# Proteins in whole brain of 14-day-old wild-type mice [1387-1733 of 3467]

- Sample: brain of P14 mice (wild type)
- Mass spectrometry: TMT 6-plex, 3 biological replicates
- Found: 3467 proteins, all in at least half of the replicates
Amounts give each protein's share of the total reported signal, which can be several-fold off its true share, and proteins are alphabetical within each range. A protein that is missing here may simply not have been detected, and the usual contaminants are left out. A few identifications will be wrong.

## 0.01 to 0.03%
Lysophosphatidylserine lipase ABHD12 (Abhd12); Golgi resident protein GCP60 (Acbd3); Acyl-coenzyme A thioesterase 9, mitochondrial (Acot9/Acot10); Long-chain-fatty-acid--CoA ligase 1 (Acsl1); Acylphosphatase-2 (Acyp2); Adenylate cyclase type 2 (Adcy2); Gamma-adducin (Add3); Adhesion G protein-coupled receptor B3 (Adgrb3); Alcohol dehydrogenase class-3 (Adh5); 2-aminoethanethiol dioxygenase (Ado); ADP-ribosylhydrolase ARH1 (Adprh); Adenylosuccinate lyase (Adsl); Acylglycerol kinase, mitochondrial (Agk); AHNAK nucleoprotein (Ahnak); Adenylate kinase 2, mitochondrial (Ak2); Mitochondrial 10-formyltetrahydrofolate dehydrogenase (Aldh1l2); Aldehyde dehydrogenase family 3 member A2 (Aldh3a2); APC membrane recruitment protein 2 (Amer2); Annexin A2 (Anxa2); AP-1 complex subunit mu-1 (Ap1m1); Amyloid-beta A4 precursor protein-binding family A member 1 (Apba1); DNA repair nuclease/redox regulator APEX1 (Apex1); Apoptosis inhibitor 5 (Api5); Adipocyte plasma membrane-associated protein (Apmap); Rho GTPase-activating protein 23 (Arhgap23); Rho guanine nucleotide exchange factor 12 (Arhgef12).
Actin-related protein 2/3 complex subunit 5 (Arpc5); Arylsulfatase B (Arsb); Alpha-tubulin N-acetyltransferase 1 (Atat1); ATP synthase F(1) complex subunit delta, mitochondrial (Atp5f1d); Brain-enriched guanylate kinase-associated protein (Begain); 3'(2'),5'-bisphosphate nucleotidase 1 (Bpnt1); Phospholipid transfer protein C2CD2L (C2cd2l); Voltage-dependent L-type calcium channel subunit beta-4 (Cacnb4); Calcium-dependent secretion activator 2 (Cadps2); Calcium/calmodulin-dependent protein kinase type 1D (Camk1d); Calpain-2 catalytic subunit (Capn2); Calpain-5 (Capn5); Caprin-1 (Caprin1); F-actin-capping protein subunit alpha-2 (Capza2); F-actin-uncapping protein LRRC16A (Carmil1); Cell cycle and apoptosis regulator protein 2 (Ccar2); PAT complex subunit CCDC47 (Ccdc47); Coiled-coil domain-containing protein 6 (Ccdc6); Leukocyte surface antigen CD47 (Cd47); Hsp90 co-chaperone Cdc37 (Cdc37); Cadherin-10 (Cdh10); Cadherin-13 (Cdh13); Cyclin-dependent kinase-like 5 (Cdkl5); Centromere protein V (Cenpv); Chromodomain-helicase-DNA-binding protein 4 (Chd4); Secretogranin-1 (Chgb).
Putative lipid scramblase CLPTM1 (Clptm1); Clusterin (Clu); CCHC-type zinc finger nucleic acid binding protein (Cnbp); Contactin-associated protein-like 2 (Cntnap2); Collagen alpha-1(I) chain (Col1a1); Coatomer subunit gamma-1 (Copg1); COP9 signalosome complex subunit 2 (Cops2); Cytochrome c oxidase subunit 2 (COX2); Cytochrome c oxidase subunit 7C, mitochondrial (Cox7c); Complexin-1 (Cplx1); Complexin-2 (Cplx2); Cleavage and polyadenylation specificity factor subunit 7 (Cpsf7); Carnitine O-palmitoyltransferase 1, liver isoform (Cpt1a); Cysteine-rich protein 2 (Crip2); Exportin-2 (Cse1l); Casein kinase II subunit beta (Csnk2b); Chondroitin sulfate proteoglycan 4 (Cspg4); CTP synthase 1 (Ctps1); Cullin-4B (Cul4b); Cytochrome b5 (Cyb5a); NADH-cytochrome b5 reductase 3 (Cyb5r3); Lanosterol 14-alpha demethylase (Cyp51a1); Dolichyl-diphosphooligosaccharide--protein glycosyltransferase subunit DAD1 (Dad1); Dynactin subunit 4 (Dctn4); Dip2c protein (Dip2c); DnaJ homolog subfamily B member 11 (Dnajb11).
DnaJ homolog subfamily B member 4 (Dnajb4); DnaJ homolog subfamily C member 11 (Dnajc11); DNA (cytosine-5)-methyltransferase 3A (Dnmt3a); Dedicator of cytokinesis protein 3 (Dock3); Protein dpy-30 homolog (Dpy30); Developmentally-regulated GTP-binding protein 2 (Drg2); Enhancer of mRNA-decapping protein 4 (Edc4); 116 kDa U5 small nuclear ribonucleoprotein component (Eftud2); Translation initiation factor eIF2B subunit delta (Eif2b4); Eukaryotic translation initiation factor 3 subunit D (Eif3d); Eukaryotic translation initiation factor 3 subunit E (Eif3e); Eukaryotic translation initiation factor 3 subunit F (Eif3f); Engulfment and cell motility protein 2 (Elmo2); Elongin-C (Eloc); Protein enabled homolog (Enah); EPM2A-interacting protein 1 (Epm2aip1); Eukaryotic peptide chain release factor subunit 1 (Etf1); Exocyst complex component 5 (Exoc5); Fatty-acid amide hydrolase 1 (Faah); Protein FAM131B (Fam131b); Phenylalanine--tRNA ligase alpha subunit (Farsa); Peptidyl-prolyl cis-trans isomerase FKBP8 (Fkbp8); Filamin-B (Flnb); Formin-like protein 2 (Fmnl2); FERM domain-containing protein 4A (Frmd4a); DOMON domain-containing protein FRRS1L (Frrs1l).
FSD1-like protein (Fsd1l); RNA-binding protein FXR1 (Fxr1); FMR1 autosomal homolog 2 (Fxr2); Gamma-aminobutyric acid receptor-associated protein-like 2 (Gabarapl2); Gamma-aminobutyric acid receptor subunit alpha-3 (Gabra3); Gamma-aminobutyric acid receptor subunit beta-3 (Gabrb3); Cyclin-G-associated kinase (Gak); GTPase-activating protein and VPS9 domain-containing protein 1 (Gapvd1); ADP-ribosylation factor-binding protein GGA1 (Gga1); Gamma-glutamylcyclotransferase (Ggct); Glia maturation factor beta (Gmfb); Guanine nucleotide-binding protein subunit alpha-13 (Gna13); Guanine nucleotide-binding protein-like 1 (Gnl1); Golgi reassembly-stacking protein 2 (Gorasp2); Protein C10 (Grcc10); GRIP1-associated protein 1 (Gripap1); Metabotropic glutamate receptor 2 (Grm2); Metabotropic glutamate receptor 7 (Grm7); Glutathione reductase, mitochondrial (Gsr); Glutathione S-transferase Mu 5 (Gstm5); General transcription factor II-I (Gtf2i); Very-long-chain (3R)-3-hydroxyacyl-CoA dehydratase 3 (Hacd3); HBS1-like protein (Hbs1l); Hepatoma-derived growth factor-related protein 2 (Hdgfl2); E3 ubiquitin-protein ligase HECW1 (Hecw1); Hippocalcin-like protein 4 (Hpcal4).
Hypoxanthine-guanine phosphoribosyltransferase (Hprt1); GTPase HRas (Hras); 3-hydroxyacyl-CoA dehydrogenase type-2 (Hsd17b10); Immunoglobulin-like domain-containing receptor 2 (Ildr2); Importin-7 (Ipo7); Integrin beta-1 (Itgb1); Isovaleryl-CoA dehydrogenase, mitochondrial (Ivd); Potassium voltage-gated channel subfamily KQT member 5 (Kcnq5); KH domain-containing, RNA-binding, signal transduction-associated protein 3 (Khdrbs3); Kinesin-like protein KIF21A (Kif21a); Kinesin-like protein KIF3A (Kif3a); Importin subunit alpha-7 (Kpna6); Laminin subunit gamma-1 (Lamc1); Glutathione S-transferase LANCL1 (Lancl1); LanC-like protein 2 (Lancl2); La-related protein 1 (Larp1); Phospholysine phosphohistidine inorganic pyrophosphate phosphatase (Lhpp); Protein lin-7 homolog C (Lin7c); Leucine-rich repeat flightless-interacting protein 1 (Lrrfip1); Protein LZIC (Lzic); Cation-dependent mannose-6-phosphate receptor (M6pr); Myelin-associated glycoprotein (Mag); Melanoma-associated antigen D1 (Maged1); Membrane-associated guanylate kinase, WW and PDZ domain-containing protein 2 (Magi2); Mesencephalic astrocyte-derived neurotrophic factor (Manf); Dual specificity mitogen-activated protein kinase kinase 6 (Map2k6).
Mitogen-activated protein kinase kinase kinase kinase 4 (Map4k4); Mitogen-activated protein kinase 3 (Mapk3); Serine/threonine-protein kinase MARK1 (Mark1); MAP/microtubule affinity-regulating kinase 4 (Mark4); Megakaryocyte-associated tyrosine-protein kinase (Matk); LRP chaperone MESD (Mesd); Mitofusin-2 (Mfn2); Calcium uptake protein 1, mitochondrial (Micu1); Calcium uptake protein 3, mitochondrial (Micu3); Malectin (Mlec); MOB-like protein phocein (Mob4); 3-mercaptopyruvate sulfurtransferase (Mpst); Large ribosomal subunit protein uL11m (Mrpl11); Large ribosomal subunit protein bL12m (Mrpl12); Small ribosomal subunit protein uS9m (Mrps9); Myocardin-related transcription factor B (Mrtfb); Metastasis-associated protein MTA2 (Mta2); Phosphatidylinositol-3-phosphate phosphatase MTMR1 (Mtmr1); Metaxin-2 (Mtx2); Myosin regulatory light chain 12B (Myl12b/Myl9); N-alpha-acetyltransferase 50 (Naa50); NAC-alpha domain-containing protein 1 (Nacad); NEDD8-activating enzyme E1 regulatory subunit (Nae1); N-acetylneuraminate-9-phosphate synthase (Nans); Nuclear cap-binding protein subunit 2 (Ncbp2); Neutral cholesterol ester hydrolase 1 (Nceh1).
Nuclear receptor coactivator 5 (Ncoa5); Neuronal calcium sensor 1 (Ncs1); Protein NDRG3 (Ndrg3); NADH dehydrogenase [ubiquinone] iron-sulfur protein 2, mitochondrial (Ndufs2); NADH dehydrogenase [ubiquinone] iron-sulfur protein 3, mitochondrial (Ndufs3); NADH dehydrogenase [ubiquinone] iron-sulfur protein 4, mitochondrial (Ndufs4); LIM zinc-binding domain-containing Nebulette (Nebl); Protein kinase C-binding protein NELL2 (Nell2); Cysteine desulfurase (Nfs1); NIF3-like protein 1 (Nif3l1); Nuclear protein localization protein 4 homolog (Nploc4); Neuronal pentraxin-1 (Nptx1); Nuclear receptor-binding protein 2 (Nrbp2); Neurexin-3 (Nrxn3); Neurotrimin (Ntm); Diphosphoinositol polyphosphate phosphohydrolase 3-beta (Nudt11/Nudt10); ADP-ribose pyrophosphatase, mitochondrial (Nudt9); Nuclear pore complex protein Nup98-Nup96 (Nup98); Polyadenylate-binding protein 2 (Pabpn1); Serine/threonine-protein kinase PAK 5 (Pak5); Bifunctional 3'-phosphoadenosine 5'-phosphosulfate synthase 1 (Papss1); Protocadherin 17 (Pcdh17); PEST proteolytic signal-containing nuclear protein (Pcnp); 3',5'-cyclic-AMP phosphodiesterase 4D (Pde4d); Chronophin (Pdxp); Xaa-Pro dipeptidase (Pepd).
Peroxisomal membrane protein PEX14 (Pex14); Phosphoribosylformylglycinamidine synthase (Pfas); Prefoldin subunit 2 (Pfdn2); Membrane-associated progesterone receptor component 1 (Pgrmc1); Phosphatidylinositol transfer protein beta isoform (Pitpnb); Membrane-associated phosphatidylinositol transfer protein 2 (Pitpnm2); Plakophilin-4 (Pkp4); Inactive phospholipase C-like protein 2 (Plcl2); Pyridoxal phosphate homeostasis protein (Plpbp); Phospholipid phosphatase 3 (Plpp3); Phospholipid phosphatase-related protein type 1 (Plppr1); Plexin-A2 (Plxna2); Plexin-D1 (Plxnd1); Mitochondrial-processing peptidase subunit alpha (Pmpca); Mitochondrial-processing peptidase subunit beta (Pmpcb); Pinin (Pnn); Peptidyl-prolyl cis-trans isomerase B (Ppib); Protein phosphatase 1G (Ppm1g); Prickle-like protein 2 (Prickle2); cAMP-dependent protein kinase type I-beta regulatory subunit (Prkar1b); Major prion protein (Prnp); Ribose-phosphate pyrophosphokinase 1 (Prps1/Prps2); Proteasome subunit beta type-2 (Psmb2); 26S proteasome non-ATPase regulatory subunit 14 (Psmd14); Polypyrimidine tract-binding protein 2 (Ptbp2); Prostaglandin E synthase 2 (Ptges2).
Serine/threonine-protein phosphatase 2A activator (Ptpa); Pyrroline-5-carboxylate reductase 3 (Pycr3); Glutamine--tRNA ligase (Qars1); Ras-related protein Rab-12 (Rab12); Ras-related protein Rab-3 (Rab3c); Ras-related protein Rab-4A (Rab4a); Ran GTPase-activating protein 1 (Rangap1); Rap1 GTPase-activating protein 2 (Rap1gap2); Rap guanine nucleotide exchange factor 2 (Rapgef2); Ras association (RalGDS/AF-6) and pleckstrin homology domains 1 (Raph1); Ras-specific guanine nucleotide-releasing factor 2 (Rasgrf2); Reticulocalbin-2 (Rcn2); Retinol dehydrogenase 11 (Rdh11); Retinol dehydrogenase 14 (Rdh14); Receptor expression-enhancing protein 1 (Reep1); Receptor expression-enhancing protein 5 (Reep5); GTP-binding protein Rheb (Rheb); E3 ubiquitin-protein ligase RNF14 (Rnf14); RING finger protein 214 (Rnf214); RNA-binding protein Ro60 (RO60); Roundabout homolog 2 (Robo2); Large ribosomal subunit protein eL14 (Rpl14); Large ribosomal subunit protein eL32 (Rpl32); Large ribosomal subunit protein eL42 (Rpl36a); Large ribosomal subunit protein uL6 (Rpl9); Dolichyl-diphosphooligosaccharide--protein glycosyltransferase subunit 2 (Rpn2).
Small ribosomal subunit protein eS25 (Rps25); Small ribosomal subunit protein eS26 (Rps26); Small COPII coat GTPase SAR1A (Sar1a); Secretogranin-2 (Scg2); SCY1-like protein 2 (Scyl2); Protein sidekick-2 (Sdk2); Protein transport protein Sec16A (Sec16a); Serpin B6 (Serpinb6); Splicing factor 1 (Sf1); Splicing factor 3A subunit 3 (Sf3a3); Sideroflexin-1 (Sfxn1); Adapter Sh3bgrl (Sh3bgrl); SH3 domain-binding glutamic acid-rich-like protein 3 (Sh3bgrl3); Endophilin-A2 (Sh3gl1); Serine hydroxymethyltransferase, mitochondrial (Shmt2); Serine/threonine-protein kinase SIK3 (Sik3); Excitatory amino acid transporter 1 (Slc1a3); Neutral amino acid transporter A (Slc1a4); Mitochondrial glutamate carrier 2 (Slc25a18); Mitochondrial adenyl nucleotide antiporter SLC25A25 (Slc25a25); Mitochondrial outer membrane protein SLC25A46 (Slc25a46); Zinc transporter ZIP10 (Slc39a10); Zinc transporter SLC39A7 (Slc39a7); Sodium- and chloride-dependent GABA transporter 1 (Slc6a1); STE20-like serine/threonine-protein kinase (Slk); Synaptosomal-associated protein 29 (Snap29).
Syntaphilin (Snph); Small nuclear ribonucleoprotein Sm D2 (Snrpd2); Small nuclear ribonucleoprotein G (Snrpg); Sorbitol dehydrogenase (Sord); SRSF protein kinase 2 (Srpk2); Double-stranded RNA-binding protein Staufen homolog 2 (Stau2); Stathmin-2 (Stmn2); Spermatid perinuclear RNA-binding protein (Strbp); Striatin (Strn); Striatin-4 (Strn4); Syntaxin-7 (Stx7); Syntaxin-binding protein 5-like (Stxbp5l); Transcription elongation factor SPT5 (Supt5h); Synaptopodin (Synpo); Synaptotagmin-3 (Syt3); Synaptotagmin-7 (Syt7); Transgelin-2 (Tagln2); TBC1 domain family member 24 (Tbc1d24); Tubulin-specific chaperone A (Tbca); Mitochondrial import inner membrane translocase subunit TIM44 (Timm44); Mitochondrial import inner membrane translocase subunit TIM50 (Timm50); Complex I assembly factor TIMMDC1, mitochondrial (Timmdc1); TIP41-like protein (Tiprl); Triokinase/FMN cyclase (Tkfc); Transmembrane emp24 domain-containing protein 10 (Tmed10); Transmembrane emp24 domain-containing protein 7 (Tmed7).
Transmembrane protein 65 (Tmem65); Thymosin beta-4 (Tmsb4x); Thioredoxin-related transmembrane protein 1 (Tmx1); Thioredoxin-related transmembrane protein 2 (Tmx2); Thioredoxin-related transmembrane protein 4 (Tmx4); Transportin-2 (Tnpo2); Transportin-3 (Tnpo3); DNA topoisomerase 1 (Top1); Tropomyosin alpha-4 chain (Tpm4); Tubulin polymerization-promoting protein family member 3 (Tppp3); Transformer-2 protein homolog beta (Tra2b); CCA tRNA nucleotidyltransferase 1, mitochondrial (Trnt1); Tuberin (Tsc2); TSC22 domain family protein 1 (Tsc22d1); Tetratricopeptide repeat protein 7B (Ttc7b); Protein tweety homolog 3 (Ttyh3); Tubulin alpha-4A chain (Tuba4a); Dolichyl-diphosphooligosaccharide--protein glycosyltransferase subunit TUSC3 (Tusc3); Twinfilin-1 (Twf1); Thioredoxin-like protein 1 (Txnl1); Thioredoxin reductase 1, cytoplasmic (Txnrd1); Thioredoxin reductase 2, mitochondrial (Txnrd2); Ubiquitin conjugation factor E4 B (Ube4b); Ubiquitin carboxyl-terminal hydrolase 15 (Usp15); Vesicle-associated membrane protein 2 (Vamp2/Vamp3); Synaptic vesicle membrane protein VAT-1 homolog (Vat1).
Prefoldin subunit 3 (Vbp1); Vacuolar protein sorting-associated protein 11 homolog (Vps11); Vacuolar protein sorting-associated protein 16 homolog (Vps16); Vacuolar protein sorting-associated protein 4A (Vps4a); Vesicle transport through interaction with t-SNAREs homolog 1B (Vti1b); Zinc finger RNA binding protein 2 (Zfr2); Zinc finger Ran-binding domain-containing protein 2 (Zranb2); Outer kinetochore KNL1 complex subunit ZWINT (Zwint); Zyxin (Zyx).